# Proteome changes in whole adult Caenorhabditis elegans expressing human D76N β2-microglobulin

Day-5 adult worms expressing the human D76N β2-microglobulin variant were compared with the PD8120 background strain. PD8120 carries a temperature-sensitive smg-1 mutation that permits transgene expression at 25°C. D76N is a naturally occurring, highly amyloidogenic variant of β2-microglobulin that causes hereditary systemic amyloidosis in adulthood, even at normal plasma levels. Both strains were raised at 25°C in liquid culture and analysed as whole animals.

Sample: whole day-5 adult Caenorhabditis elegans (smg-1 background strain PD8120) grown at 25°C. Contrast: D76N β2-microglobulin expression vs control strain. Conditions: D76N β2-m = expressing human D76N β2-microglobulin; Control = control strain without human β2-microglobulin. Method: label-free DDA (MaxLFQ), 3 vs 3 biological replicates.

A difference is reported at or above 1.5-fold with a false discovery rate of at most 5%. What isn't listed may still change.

Of 1329 proteins compared, 23 were higher and 33 lower in “D76N β2-m” than in “Control”.

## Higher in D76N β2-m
gene,description,fold_change,same_direction_in,q
F33H2.3,Acidic leucine-rich nuclear phosphoprotein 32-related protein 1,4.6x,2/2,0.003
cdr-4,CaDmium Responsive,4.5x,2/2,0.007
CELE_T28D6.6,Developmentally-regulated GTP-binding protein 1,3.1x,2/2,0.03
hsp-16.48,Heat shock protein Hsp-16.48/Hsp-16.49,3.1x,3/3,0.005
kola-2,EGF-like domain-containing protein,2.8x,3/3,0.05
hsp-16.1,Heat shock protein Hsp-16.1/Hsp-16.11,2.7x,3/3,0.001
CELE_F42A10.6,MD-2-related lipid-recognition domain-containing protein,2.4x,3/3,0.05
cth-2,Putative cystathionine gamma-lyase 2,2.4x,3/3,0.01
hsp-17,SHSP domain-containing protein,2.3x,3/3,0.009
marb-1,Isochorismatase domain-containing protein 1,2.3x,3/3,0.03
asp-1,Aspartic protease 1,2.3x,3/3,0.05
C14B9.2,Probable protein disulfide-isomerase A4,2.1x,3/3,0.04
mlc-3,"Myosin, essential light chain",2x,3/3,0.002
CELE_T21H3.1,Fungal lipase-type domain-containing protein,2x,3/3,0.007
glb-1,Globin-like protein,1.9x,3/3,0.02
gst-7,Probable glutathione S-transferase 7,1.9x,3/3,0.03
clec-63,C-type LECtin,1.9x,3/3,0.03
asp-6,Aspartic protease 6,1.8x,3/3,0.005
hars-1,Histidine--tRNA ligase,1.8x,3/3,0.03
gst-1,Glutathione S-transferase P,1.7x,3/3,0.05
oatr-1,"Probable ornithine aminotransferase, mitochondrial",1.7x,3/3,0.03
CELE_ZK813.3,FIP (Fungus-Induced Protein) Related,1.6x,3/3,0.03
clec-41,Cubilin,1.6x,3/3,0.04

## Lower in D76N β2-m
symbol,protein_name,fold_change,same_direction_in,q
hpo-18,"ATP synthase subunit epsilon, mitochondrial",6.7x,2/2,0.001
pqn-22,Zasp-like motif domain-containing protein,3.8x,3/3,0.002
deb-1,Vinculin,3.7x,2/2,0.005
ifb-2,Intermediate filament protein ifb-2,3.4x,3/3,0.01
aco-2,"Probable aconitate hydratase, mitochondrial",3.4x,3/3,0.001
atx-2,Ataxin-2 homolog,3.3x,2/2,0.03
adh-1,Alcohol dehydrogenase 1,3.2x,3/3,0.0005
cth-1,cystathionine gamma-lyase,3.1x,2/2,0.005
chch-3,MICOS complex subunit MIC19,2.6x,3/3,0.03
acs-2,"Medium-chain acyl-CoA ligase ACSF2, mitochondrial",2.5x,3/3,0.03
vit-5,Vitellogenin-5,2.5x,3/3,0.002
vit-1,Vitellogenin-1,2.5x,3/3,0.001
rpl-38,Large ribosomal subunit protein eL38,2.4x,3/3,0.04
ech-7,"Probable enoyl-CoA hydratase, mitochondrial",2.3x,3/3,0.005
vit-4,Vitellogenin-4,2.1x,3/3,0.03
rpl-26,Large ribosomal subunit protein uL24,1.9x,3/3,0.03
ZK1073.1,Uncharacterized protein ZK1073.1,1.8x,3/3,0.03
vit-2,Vitellogenin-2,1.8x,3/3,0.008
cpl-1,Cathepsin L-like,1.8x,3/3,0.03
ndua-7,NADH dehydrogenase [ubiquinone] 1 alpha subcomplex subunit 7,1.7x,3/3,0.04
atic-1,Bifunctional purine biosynthesis protein ATIC,1.7x,3/3,0.04
ifb-1,Intermediate filament protein ifb-1,1.7x,3/3,0.04
cbd-1,Chitin-binding domain protein cbd-1,1.7x,3/3,0.04
ifa-1,Intermediate filament protein ifa-1,1.6x,3/3,0.04
rps-20,Small ribosomal subunit protein uS10,1.6x,3/3,0.01
cpr-6,Cathepsin B-like cysteine proteinase 6,1.6x,3/3,0.04
icl-1,Bifunctional glyoxylate cycle protein,1.5x,3/3,0.03
aqp-7,Aquaporin-9,1.5x,3/3,0.04

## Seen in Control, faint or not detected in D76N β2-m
gene,protein_name,replicates_detected
C34F6.9,USP domain-containing protein,3/3
gld-1,Female germline-specific tumor suppressor gld-1,3/3
eif-2bepsilon,Translation initiation factor eIF2B subunit epsilon,3/3
dpy-11,Thioredoxin-related transmembrane protein 1,3/3
ttr-46,Transthyretin-like protein 46,3/3

Small heat shock proteins (hsp-16.48, hsp-16.1, hsp-17) rise together with glutathione S-transferases gst-7 and gst-1 and the cadmium-responsive protein cdr-4, which together point to a proteotoxic and oxidative stress response. Vitellogenins vit-1, vit-2, vit-4 and vit-5 fall, as do the intermediate filaments ifb-1, ifb-2 and ifa-1 and vinculin deb-1. The transgenic strain is a single integrated line, and lower yolk proteins may partly reflect altered reproductive state.